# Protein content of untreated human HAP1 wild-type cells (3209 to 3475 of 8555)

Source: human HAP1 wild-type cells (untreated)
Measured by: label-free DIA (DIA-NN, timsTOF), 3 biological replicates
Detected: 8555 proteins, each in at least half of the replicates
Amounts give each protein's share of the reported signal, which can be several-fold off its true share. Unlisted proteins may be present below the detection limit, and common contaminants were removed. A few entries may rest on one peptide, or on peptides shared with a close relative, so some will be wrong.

| Gene name | Accession | Protein name | Amount (ppm) | Seen in |
| --- | --- | --- | --- | --- |
| THAP11 | Q96EK4 | THAP domain-containing protein 11 | 59 | 3/3 |
| AKAP1 | Q92667 | A-kinase anchor protein 1, mitochondrial | 59 | 3/3 |
| SFXN4 | Q6P4A7 | Sideroflexin-4 | 59 | 3/3 |
| LYPLAL1 | Q5VWZ2 | Lysophospholipase-like protein 1 | 59 | 3/3 |
| MRM1 | Q6IN84 | rRNA methyltransferase 1, mitochondrial | 58 | 3/3 |
| TRIM5 | Q9C035 | Tripartite motif-containing protein 5 | 58 | 3/3 |
| ZFC3H1 | O60293 | Zinc finger C3H1 domain-containing protein | 58 | 3/3 |
| POLR3A | O14802 | DNA-directed RNA polymerase III subunit RPC1 | 58 | 3/3 |
| METTL3 | Q86U44 | N(6)-adenosine-methyltransferase catalytic subunit METTL3 | 58 | 3/3 |
| ZNF687 | Q8N1G0 | Zinc finger protein 687 | 58 | 3/3 |
| ACTR5 | Q9H9F9 | Actin-related protein 5 | 58 | 3/3 |
| ITSN2 | Q9NZM3 | Intersectin-2 | 58 | 3/3 |
| SCAMP3 | O14828 | Secretory carrier-associated membrane protein 3 | 58 | 3/3 |
| PMF1 | Q6P1K2 | Polyamine-modulated factor 1 | 58 | 3/3 |
| PGGT1B | P53609 | Geranylgeranyl transferase type-1 subunit beta | 58 | 3/3 |
| PAXX | Q9BUH6 | Protein PAXX | 58 | 3/3 |
| EXOC4 | Q96A65 | Exocyst complex component 4 | 58 | 3/3 |
| ATG16L1 | Q676U5 | Autophagy-related protein 16-1 | 58 | 3/3 |
| SLC5A6 | Q9Y289 | Sodium-dependent multivitamin transporter | 58 | 3/3 |
| NELFA | Q9H3P2 | Negative elongation factor A | 58 | 3/3 |
| DDI2 | Q5TDH0 | Protein DDI1 homolog 2 | 58 | 3/3 |
| SAAL1 | Q96ER3 | Protein SAAL1 | 58 | 3/3 |
| SUDS3 | Q9H7L9 | Sin3 histone deacetylase corepressor complex component SDS3 | 58 | 3/3 |
| TTC27 | Q6P3X3 | Tetratricopeptide repeat protein 27 | 58 | 3/3 |
| TCHH | Q07283 | Trichohyalin | 58 | 3/3 |
| AFG2B | Q9BVQ7 | ATPase family gene 2 protein homolog B | 58 | 3/3 |
| TIGAR | Q9NQ88 | Fructose-2,6-bisphosphatase TIGAR | 58 | 3/3 |
| CAP2 | P40123 | Adenylyl cyclase-associated protein 2 | 58 | 3/3 |
| PAPSS2 | O95340 | Bifunctional 3'-phosphoadenosine 5'-phosphosulfate synthase 2 | 58 | 3/3 |
| SNRNP27 | Q8WVK2 | U4/U6.U5 small nuclear ribonucleoprotein 27 kDa protein | 58 | 3/3 |
| R3HCC1 | Q9Y3T6 | R3H and coiled-coil domain-containing protein 1 | 58 | 3/3 |
| TAPBP | O15533 | Tapasin | 58 | 3/3 |
| C12orf57 | Q99622 | Protein C10 | 58 | 3/3 |
| RPE | Q96AT9 | Ribulose-phosphate 3-epimerase | 58 | 3/3 |
| RANBP6 | O60518 | Ran-binding protein 6 | 58 | 3/3 |
| AAMDC | Q9H7C9 | Mth938 domain-containing protein | 58 | 3/3 |
| OR4K3 | Q96R72 | Olfactory receptor 4K3 | 58 | 3/3 |
| ERF | P50548 | ETS domain-containing transcription factor ERF | 58 | 3/3 |
| AS3MT | Q9HBK9 | Arsenite methyltransferase | 58 | 3/3 |
| TFAP2C | Q92754 | Transcription factor AP-2 gamma | 58 | 3/3 |
| PTCD1 | O75127 | Pentatricopeptide repeat-containing protein 1, mitochondrial | 58 | 3/3 |
| BCKDHA | P12694 | 2-oxoisovalerate dehydrogenase subunit alpha, mitochondrial | 58 | 3/3 |
| RPTOR | Q8N122 | Regulatory-associated protein of mTOR | 58 | 3/3 |
| TTF2 | Q9UNY4 | Transcription termination factor 2 | 58 | 3/3 |
| NSMCE4A | Q9NXX6 | Non-structural maintenance of chromosomes element 4 homolog A | 58 | 3/3 |
| PRRC2B | Q5JSZ5 | Protein PRRC2B | 58 | 3/3 |
| CHP1 | Q99653 | Calcineurin B homologous protein 1 | 58 | 3/3 |
| GPX7 | Q96SL4 | Glutathione peroxidase 7 | 58 | 3/3 |
| VPS50 | Q96JG6 | Syndetin | 58 | 3/3 |
| DNAJC17 | Q9NVM6 | DnaJ homolog subfamily C member 17 | 58 | 3/3 |
| NAAA | Q02083 | N-acylethanolamine-hydrolyzing acid amidase | 58 | 3/3 |
| NQO2 | P16083 | Ribosyldihydronicotinamide dehydrogenase [quinone] | 58 | 3/3 |
| CDC23 | Q9UJX2 | Cell division cycle protein 23 homolog | 58 | 3/3 |
| ANKFY1 | Q9P2R3 | Rabankyrin-5 | 57 | 3/3 |
| NDUFB6 | O95139 | NADH dehydrogenase [ubiquinone] 1 beta subcomplex subunit 6 | 57 | 3/3 |
| PPWD1 | Q96BP3 | Peptidylprolyl isomerase domain and WD repeat-containing protein 1 | 57 | 3/3 |
| PRKCD | Q05655 | Protein kinase C delta type | 57 | 3/3 |
| TOMM6 | Q96B49 | Mitochondrial import receptor subunit TOM6 homolog | 57 | 3/3 |
| MAD1L1 | Q9Y6D9 | Mitotic spindle assembly checkpoint protein MAD1 | 57 | 3/3 |
| SEC22A | Q96IW7 | Vesicle-trafficking protein SEC22a | 57 | 3/3 |
| METTL5 | Q9NRN9 | rRNA N(6)-adenosine-methyltransferase METTL5 | 57 | 3/3 |
| VAC14 | Q08AM6 | Protein VAC14 homolog | 57 | 3/3 |
| TMEM11 | P17152 | Transmembrane protein 11, mitochondrial | 57 | 3/3 |
| RNF138 | Q8WVD3 | E3 ubiquitin-protein ligase RNF138 | 57 | 3/3 |
| QTRT2 | Q9H974 | Queuine tRNA-ribosyltransferase accessory subunit 2 | 57 | 3/3 |
| CRIPT | Q9P021 | Cysteine-rich PDZ-binding protein | 57 | 3/3 |
| EP400 | Q96L91 | E1A-binding protein p400 | 57 | 3/3 |
| NECAP2 | Q9NVZ3 | Adaptin ear-binding coat-associated protein 2 | 57 | 3/3 |
| MAGED1 | Q9Y5V3 | Melanoma-associated antigen D1 | 57 | 3/3 |
| TRRAP | Q9Y4A5 | Transformation/transcription domain-associated protein | 57 | 3/3 |
| DDX28 | Q9NUL7 | Probable ATP-dependent RNA helicase DDX28 | 57 | 3/3 |
| NELFE | P18615 | Negative elongation factor E | 57 | 3/3 |
| PDLIM7 | Q9NR12 | PDZ and LIM domain protein 7 | 57 | 3/3 |
| PPOX | P50336 | Protoporphyrinogen oxidase | 57 | 3/3 |
| ITGAV | P06756 | Integrin alpha-V | 57 | 3/3 |
| ADD2 | P35612 | Beta-adducin | 57 | 3/3 |
| CCNH | P51946 | Cyclin-H | 57 | 3/3 |
| PDZD11 | Q5EBL8 | PDZ domain-containing protein 11 | 57 | 3/3 |
| CDIPT | O14735 | CDP-diacylglycerol--inositol 3-phosphatidyltransferase | 57 | 3/3 |
| P3H1 | Q32P28 | Prolyl 3-hydroxylase 1 | 57 | 3/3 |
| ABHD10 | Q9NUJ1 | Palmitoyl-protein thioesterase ABHD10, mitochondrial | 57 | 3/3 |
| PLA2G7 | Q13093 | Platelet-activating factor acetylhydrolase | 57 | 2/3 |
| CLSPN | Q9HAW4 | Claspin | 57 | 3/3 |
| PYM1 | Q9BRP8 | Partner of Y14 and mago | 57 | 3/3 |
| RAB29 | O14966 | Ras-related protein Rab-7L1 | 57 | 3/3 |
| DIABLO | Q9NR28 | Diablo IAP-binding mitochondrial protein | 57 | 3/3 |
| PPP4R3B | Q5MIZ7 | Serine/threonine-protein phosphatase 4 regulatory subunit 3B | 57 | 3/3 |
| RNGTT | O60942 | mRNA-capping enzyme | 57 | 3/3 |
| EHMT2 | Q96KQ7 | Histone-lysine N-methyltransferase EHMT2 | 57 | 3/3 |
| VPS51 | Q9UID3 | Vacuolar protein sorting-associated protein 51 homolog | 57 | 3/3 |
| RABGGTA | Q92696 | Geranylgeranyl transferase type-2 subunit alpha | 57 | 3/3 |
| SLBP | Q14493 | Histone RNA hairpin-binding protein | 57 | 3/3 |
| CAAP1 | Q9H8G2 | Caspase activity and apoptosis inhibitor 1 | 57 | 3/3 |
| SACS | Q9NZJ4 | Sacsin | 57 | 3/3 |
| DHX33 | Q9H6R0 | ATP-dependent RNA helicase DHX33 | 57 | 3/3 |
| HMCES | Q96FZ2 | Abasic site processing protein HMCES | 57 | 3/3 |
| NRF1 | Q16656 | Nuclear respiratory factor 1 | 57 | 3/3 |
| MAOA | P21397 | Amine oxidase [flavin-containing] A | 57 | 3/3 |
| COPS7A | Q9UBW8 | COP9 signalosome complex subunit 7a | 57 | 3/3 |
| SMARCAD1 | Q9H4L7 | SWI/SNF-related matrix-associated actin-dependent regulator of chromatin subfamily A containing DEAD/H box 1 | 57 | 3/3 |
| LRWD1 | Q9UFC0 | Leucine-rich repeat and WD repeat-containing protein 1 | 57 | 3/3 |
| SPR | P35270 | Sepiapterin reductase | 56 | 3/3 |
| GTF2H2 | Q13888 | General transcription factor IIH subunit 2 | 56 | 3/3 |
| DAGLB | Q8NCG7 | Diacylglycerol lipase-beta | 56 | 3/3 |
| GUF1 | Q8N442 | Translation factor GUF1, mitochondrial | 56 | 3/3 |
| SEPTIN10 | Q9P0V9 | Septin-10 | 56 | 3/3 |
| MRPS12 | O15235 | Small ribosomal subunit protein uS12m | 56 | 3/3 |
| GUSB | P08236 | Beta-glucuronidase | 56 | 3/3 |
| ARIH1 | Q9Y4X5 | E3 ubiquitin-protein ligase ARIH1 | 56 | 3/3 |
| CXXC1 | Q9P0U4 | CXXC-type zinc finger protein 1 | 56 | 3/3 |
| NAGA | P17050 | Alpha-N-acetylgalactosaminidase | 56 | 3/3 |
| TP53RK | Q96S44 | EKC/KEOPS complex subunit TP53RK | 56 | 3/3 |
| LMO7 | Q8WWI1 | LIM domain only protein 7 | 56 | 3/3 |
| APC | P25054 | Adenomatous polyposis coli protein | 56 | 3/3 |
| CDC6 | Q99741 | Cell division control protein 6 homolog | 56 | 3/3 |
| DPP9 | Q86TI2 | Dipeptidyl peptidase 9 | 56 | 3/3 |
| NDUFA7 | O95182 | NADH dehydrogenase [ubiquinone] 1 alpha subcomplex subunit 7 | 56 | 3/3 |
| RBMS1 | P29558 | RNA-binding motif, single-stranded-interacting protein 1 | 56 | 3/3 |
| TOPBP1 | Q92547 | DNA topoisomerase 2-binding protein 1 | 56 | 3/3 |
| MLLT1 | Q03111 | Protein ENL | 56 | 3/3 |
| EPS15 | P42566 | Epidermal growth factor receptor substrate 15 | 56 | 3/3 |
| NDC1 | Q9BTX1 | Nucleoporin NDC1 | 56 | 3/3 |
| UPF2 | Q9HAU5 | Regulator of nonsense transcripts 2 | 56 | 3/3 |
| MTHFS | P49914 | 5-formyltetrahydrofolate cyclo-ligase | 56 | 3/3 |
| ALG5 | Q9Y673 | Dolichyl-phosphate beta-glucosyltransferase | 56 | 3/3 |
| SUGP1 | Q8IWZ8 | SURP and G-patch domain-containing protein 1 | 56 | 3/3 |
| IRF3 | Q14653 | Interferon regulatory factor 3 | 56 | 3/3 |
| GLE1 | Q53GS7 | mRNA export factor GLE1 | 56 | 3/3 |
| NAGK | Q9UJ70 | N-acetyl-D-glucosamine kinase | 56 | 3/3 |
| TARBP2 | Q15633 | RISC-loading complex subunit TARBP2 | 56 | 3/3 |
| CHM | P24386 | Rab proteins geranylgeranyltransferase component A 1 | 56 | 3/3 |
| PSRC1 | Q6PGN9 | Proline/serine-rich coiled-coil protein 1 | 56 | 3/3 |
| MARS2 | Q96GW9 | Methionine--tRNA ligase, mitochondrial | 56 | 3/3 |
| SUFU | Q9UMX1 | Suppressor of fused homolog | 56 | 3/3 |
| MNAT1 | P51948 | CDK-activating kinase assembly factor MAT1 | 56 | 3/3 |
| FLYWCH1 | Q4VC44 | FLYWCH-type zinc finger-containing protein 1 | 56 | 3/3 |
| ADPGK | Q9BRR6 | ADP-dependent glucokinase | 56 | 3/3 |
| MRPL18 | Q9H0U6 | Large ribosomal subunit protein uL18m | 56 | 3/3 |
| MTMR1 | Q13613 | Phosphatidylinositol-3-phosphate phosphatase MTMR1 | 56 | 3/3 |
| WASHC4 | Q2M389 | WASH complex subunit 4 | 56 | 3/3 |
| B3GAT3 | O94766 | Galactosylgalactosylxylosylprotein 3-beta-glucuronosyltransferase 3 | 55 | 3/3 |
| ARFIP1 | P53367 | Arfaptin-1 | 55 | 3/3 |
| SGPL1 | O95470 | Sphingosine-1-phosphate lyase 1 | 55 | 3/3 |
| SLC39A14 | Q15043 | Metal cation symporter ZIP14 | 55 | 3/3 |
| KIF1B | O60333 | Kinesin-like protein KIF1B | 55 | 3/3 |
| MRPL44 | Q9H9J2 | Large ribosomal subunit protein mL44 | 55 | 3/3 |
| HS1BP3 | Q53T59 | HCLS1-binding protein 3 | 55 | 3/3 |
| USP9Y | O00507 | Ubiquitin carboxyl-terminal hydrolase 9Y | 55 | 3/3 |
| PTRHD1 | Q6GMV3 | Putative peptidyl-tRNA hydrolase PTRHD1 | 55 | 3/3 |
| POM121 | Q96HA1 | Nuclear envelope pore membrane protein POM 121 | 55 | 3/3 |
| PIP5K1A | Q99755 | Phosphatidylinositol 4-phosphate 5-kinase type-1 alpha | 55 | 3/3 |
| VPS72 | Q15906 | Vacuolar protein sorting-associated protein 72 homolog | 55 | 3/3 |
| NDRG2 | Q9UN36 | Protein NDRG2 | 55 | 3/3 |
| ATP2C1 | P98194 | Calcium-transporting ATPase type 2C member 1 | 55 | 3/3 |
| PCF11 | O94913 | Pre-mRNA cleavage complex 2 protein Pcf11 | 55 | 3/3 |
| INTS13 | Q9NVM9 | Integrator complex subunit 13 | 55 | 3/3 |
| UBXN6 | Q9BZV1 | UBX domain-containing protein 6 | 55 | 3/3 |
| FCF1 | Q9Y324 | rRNA-processing protein FCF1 homolog | 55 | 3/3 |
| ASCC1 | Q8N9N2 | Activating signal cointegrator 1 complex subunit 1 | 55 | 3/3 |
| PCYT2 | Q99447 | Ethanolamine-phosphate cytidylyltransferase | 55 | 3/3 |
| NT5C3A | Q9H0P0 | Cytosolic 5'-nucleotidase 3A | 55 | 3/3 |
| MPI | P34949 | Mannose-6-phosphate isomerase | 55 | 3/3 |
| WDR11 | Q9BZH6 | WD repeat-containing protein 11 | 55 | 3/3 |
| PPP2CB | P62714 | Serine/threonine-protein phosphatase 2A catalytic subunit beta isoform | 55 | 3/3 |
| GEMIN6 | Q8WXD5 | Gem-associated protein 6 | 55 | 3/3 |
| UBQLN4 | Q9NRR5 | Ubiquilin-4 | 55 | 3/3 |
| EHMT1 | Q9H9B1 | Histone-lysine N-methyltransferase EHMT1 | 55 | 3/3 |
| BOD1L1 | Q8NFC6 | Biorientation of chromosomes in cell division protein 1-like 1 | 55 | 3/3 |
| MED16 | Q9Y2X0 | Mediator of RNA polymerase II transcription subunit 16 | 55 | 3/3 |
| PLGRKT | Q9HBL7 | Plasminogen receptor (KT) | 55 | 3/3 |
| ABRAXAS2 | Q15018 | BRISC complex subunit Abraxas 2 | 55 | 3/3 |
| RAB23 | Q9ULC3 | Ras-related protein Rab-23 | 55 | 3/3 |
| DDX52 | Q9Y2R4 | Probable ATP-dependent RNA helicase DDX52 | 55 | 3/3 |
| SIGMAR1 | Q99720 | Sigma non-opioid intracellular receptor 1 | 55 | 3/3 |
| TLK2 | Q86UE8 | Serine/threonine-protein kinase tousled-like 2 | 55 | 3/3 |
| SURF6 | O75683 | Surfeit locus protein 6 | 55 | 3/3 |
| ERI1 | Q8IV48 | 3'-5' exoribonuclease 1 | 55 | 3/3 |
| CSTF2T | Q9H0L4 | Cleavage stimulation factor subunit 2 tau variant | 55 | 3/3 |
| PBX2 | P40425 | Pre-B-cell leukemia transcription factor 2 | 55 | 3/3 |
| PPP4R2 | Q9NY27 | Serine/threonine-protein phosphatase 4 regulatory subunit 2 | 55 | 3/3 |
| SMURF1 | Q9HCE7 | E3 ubiquitin-protein ligase SMURF1 | 55 | 3/3 |
| PIGK | Q92643 | GPI-anchor transamidase | 55 | 3/3 |
| QSOX2 | Q6ZRP7 | Sulfhydryl oxidase 2 | 55 | 3/3 |
| CHMP7 | Q8WUX9 | Charged multivesicular body protein 7 | 55 | 3/3 |
| SRFBP1 | Q8NEF9 | Serum response factor-binding protein 1 | 55 | 3/3 |
| ACY1 | Q03154 | Aminoacylase-1 | 55 | 3/3 |
| CDKN2AIP | Q9NXV6 | CDKN2A-interacting protein | 55 | 3/3 |
| SKA3 | Q8IX90 | Spindle and kinetochore-associated protein 3 | 55 | 3/3 |
| DBT | P11182 | Lipoamide acyltransferase component of branched-chain alpha-keto acid dehydrogenase complex, mitochondrial | 55 | 3/3 |
| AKAP8L | Q9ULX6 | A-kinase anchor protein 8-like | 55 | 3/3 |
| STK24 | Q9Y6E0 | Serine/threonine-protein kinase 24 | 55 | 3/3 |
| MRPS17 | Q9Y2R5 | Small ribosomal subunit protein uS17m | 55 | 3/3 |
| TMT1A | Q9H8H3 | Thiol S-methyltransferase TMT1A | 55 | 3/3 |
| C2orf49 | Q9BVC5 | Ashwin | 55 | 3/3 |
| DHX57 | Q6P158 | Putative ATP-dependent RNA helicase DHX57 | 54 | 3/3 |
| DYRK1A | Q13627 | Dual specificity tyrosine-phosphorylation-regulated kinase 1A | 54 | 3/3 |
| AP1G2 | O75843 | AP-1 complex subunit gamma-like 2 | 54 | 3/3 |
| UTRN | P46939 | Utrophin | 54 | 3/3 |
| KATNB1 | Q9BVA0 | Katanin p80 WD40 repeat-containing subunit B1 | 54 | 3/3 |
| COPS7B | Q9H9Q2 | COP9 signalosome complex subunit 7b | 54 | 3/3 |
| MRPL4 | Q9BYD3 | Large ribosomal subunit protein uL4m | 54 | 3/3 |
| MGME1 | Q9BQP7 | Mitochondrial genome maintenance exonuclease 1 | 54 | 3/3 |
| HAUS4 | Q9H6D7 | HAUS augmin-like complex subunit 4 | 54 | 3/3 |
| DUS3L | Q96G46 | tRNA-dihydrouridine(47) synthase [NAD(P)(+)]-like | 54 | 3/3 |
| RBMXL1 | Q96E39 | RNA binding motif protein, X-linked-like-1 | 54 | 3/3 |
| OCIAD2 | Q56VL3 | OCIA domain-containing protein 2 | 54 | 3/3 |
| CRLF3 | Q8IUI8 | Cytokine receptor-like factor 3 | 54 | 3/3 |
| RAB27A | P51159 | Ras-related protein Rab-27A | 54 | 3/3 |
| PANK4 | Q9NVE7 | 4'-phosphopantetheine phosphatase | 54 | 3/3 |
| TCF25 | Q9BQ70 | Ribosome quality control complex subunit TCF25 | 54 | 3/3 |
| SMYD3 | Q9H7B4 | Histone-lysine N-methyltransferase SMYD3 | 54 | 3/3 |
| MTOR | P42345 | Serine/threonine-protein kinase mTOR | 54 | 3/3 |
| PIP4K2C | Q8TBX8 | Phosphatidylinositol 5-phosphate 4-kinase type-2 gamma | 54 | 3/3 |
| FAHD1 | Q6P587 | Oxaloacetate tautomerase FAHD1, mitochondrial | 54 | 3/3 |
| LZTFL1 | Q9NQ48 | Leucine zipper transcription factor-like protein 1 | 54 | 3/3 |
| TRIP11 | Q15643 | Thyroid receptor-interacting protein 11 | 54 | 3/3 |
| ALG8 | Q9BVK2 | Dolichyl pyrophosphate Glc1Man9GlcNAc2 alpha-1,3-glucosyltransferase | 54 | 3/3 |
| TADA3 | O75528 | Transcriptional adapter 3 | 54 | 3/3 |
| XPO6 | Q96QU8 | Exportin-6 | 54 | 3/3 |
| ARMC6 | Q6NXE6 | Armadillo repeat-containing protein 6 | 54 | 3/3 |
| STAU2 | Q9NUL3 | Double-stranded RNA-binding protein Staufen homolog 2 | 54 | 3/3 |
| MRPS11 | P82912 | Small ribosomal subunit protein uS11m | 54 | 3/3 |
| DBR1 | Q9UK59 | Lariat debranching enzyme | 54 | 3/3 |
| USP13 | Q92995 | Ubiquitin carboxyl-terminal hydrolase 13 | 54 | 3/3 |
| DIS3L2 | Q8IYB7 | DIS3-like exonuclease 2 | 54 | 3/3 |
| MSH3 | P20585 | DNA mismatch repair protein Msh3 | 54 | 3/3 |
| BRD1 | O95696 | Bromodomain-containing protein 1 | 54 | 3/3 |
| LAMTOR3 | Q9UHA4 | Ragulator complex protein LAMTOR3 | 54 | 3/3 |
| MKRN2 | Q9H000 | E3 ubiquitin-protein ligase makorin-2 | 54 | 3/3 |
| UBE4A | Q14139 | Ubiquitin conjugation factor E4 A | 54 | 3/3 |
| PCYOX1L | Q8NBM8 | Prenylcysteine oxidase 1-like | 54 | 3/3 |
| KREMEN2 | Q8NCW0 | Kremen protein 2 | 54 | 3/3 |
| SNCA | P37840 | Alpha-synuclein | 54 | 3/3 |
| PCIF1 | Q9H4Z3 | mRNA (2'-O-methyladenosine-N(6)-)-methyltransferase | 54 | 3/3 |
| MBOAT7 | Q96N66 | Membrane-bound acylglycerophosphatidylinositol O-acyltransferase MBOAT7 | 54 | 3/3 |
| PIK3C3 | Q8NEB9 | Phosphatidylinositol 3-kinase catalytic subunit type 3 | 54 | 3/3 |
| ADO | Q96SZ5 | 2-aminoethanethiol dioxygenase | 54 | 3/3 |
| SPRYD4 | Q8WW59 | SPRY domain-containing protein 4 | 54 | 3/3 |
| DOHH | Q9BU89 | Deoxyhypusine hydroxylase | 54 | 3/3 |
| HECTD3 | Q5T447 | E3 ubiquitin-protein ligase HECTD3 | 53 | 3/3 |
| PC | P11498 | Pyruvate carboxylase, mitochondrial | 53 | 3/3 |
| IRAK1 | P51617 | Interleukin-1 receptor-associated kinase 1 | 53 | 3/3 |
| ORC3 | Q9UBD5 | Origin recognition complex subunit 3 | 53 | 3/3 |
| SCLY | Q96I15 | Selenocysteine lyase | 53 | 3/3 |
| VPS45 | Q9NRW7 | Vacuolar protein sorting-associated protein 45 | 53 | 3/3 |
| NEMP1 | O14524 | Nuclear envelope integral membrane protein 1 | 53 | 3/3 |
| MAP7D1 | Q3KQU3 | MAP7 domain-containing protein 1 | 53 | 3/3 |
| BRCC3 | P46736 | Lys-63-specific deubiquitinase BRCC36 | 53 | 3/3 |
| EDEM3 | Q9BZQ6 | ER degradation-enhancing alpha-mannosidase-like protein 3 | 53 | 3/3 |
| CBFB | Q13951 | Core-binding factor subunit beta | 53 | 3/3 |
| BCAR1 | P56945 | Breast cancer anti-estrogen resistance protein 1 | 53 | 3/3 |
| USP46 | P62068 | Ubiquitin carboxyl-terminal hydrolase 46 | 53 | 3/3 |
| SMAD4 | Q13485 | Mothers against decapentaplegic homolog 4 | 53 | 3/3 |
| G6PC3 | Q9BUM1 | Glucose-6-phosphatase 3 | 53 | 3/3 |
| PDCD2L | Q9BRP1 | Programmed cell death protein 2-like | 53 | 3/3 |
| TXN2 | Q99757 | Thioredoxin, mitochondrial | 53 | 3/3 |
| ZFAND6 | Q6FIF0 | AN1-type zinc finger protein 6 | 53 | 3/3 |
| TATDN1 | Q6P1N9 | Deoxyribonuclease TATDN1 | 53 | 3/3 |
| DLG3 | Q92796 | Disks large homolog 3 | 53 | 3/3 |
| ITGA6 | P23229 | Integrin alpha-6 | 53 | 3/3 |
| YEATS4 | O95619 | YEATS domain-containing protein 4 | 53 | 3/3 |
| GTF2E1 | P29083 | General transcription factor IIE subunit 1 | 53 | 3/3 |
| TACC1 | O75410 | Transforming acidic coiled-coil-containing protein 1 | 53 | 3/3 |
| RCN3 | Q96D15 | Reticulocalbin-3 | 53 | 3/3 |
| PPT2 | Q9UMR5 | Lysosomal thioesterase PPT2 | 53 | 3/3 |
| GMDS | O60547 | GDP-mannose 4,6 dehydratase | 53 | 3/3 |
| ISCU | Q9H1K1 | Iron-sulfur cluster assembly enzyme ISCU | 53 | 3/3 |